**VIT_09s0002g01620 (Uncharacterized protein), Vitis vinifera**

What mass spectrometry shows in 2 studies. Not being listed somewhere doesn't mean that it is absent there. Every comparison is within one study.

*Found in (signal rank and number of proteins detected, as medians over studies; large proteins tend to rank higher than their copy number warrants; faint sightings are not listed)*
  leaf petiole  rank 150 of 3900 (1 study)
  leaf petiole (Vitis vinifera with Grapevine red blotch virus)  rank 170 of 4000 (1 study)
  leaf (Vitis vinifera with Grapevine red blotch virus)  rank 360 of 3000 (1 study)
  leaf  rank 360 of 2900 (1 study)
  young leaf  rank 400 of 2400 (1 study)
  young leaf (Vitis vinifera with Grapevine red blotch virus)  rank 400 of 2400 (1 study)
  berry skin (Vitis vinifera with Vitis berlandieri with Vitis riparia)  rank 390 of 1000 (1 study)
  berry skin  rank 410 of 1000 (1 study)
  berry skin (Vitis vinifera with Vitis labrusca)  rank 420 of 820 (1 study)